# EFNB1 Ephrin B1, Chlorocebus sabaeus

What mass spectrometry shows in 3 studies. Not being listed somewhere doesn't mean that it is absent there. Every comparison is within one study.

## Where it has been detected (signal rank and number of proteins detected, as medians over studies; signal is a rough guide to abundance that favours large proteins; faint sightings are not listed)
- Vero E6 cells; rank 1600 of 6100 (1 study)
- Vero E6 cells (Chlorocebus sabaeus with Severe acute respiratory syndrome coronavirus 2); rank 2700 of 5300 (2 studies, 2600 to 2800)
- COS-7 cells; rank 4900 of 7900 (1 study)

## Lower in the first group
- SARS-CoV-2 infection (24 h) vs mock, in Vero E6 African green monkey kidney cells: 1.5x (n=3)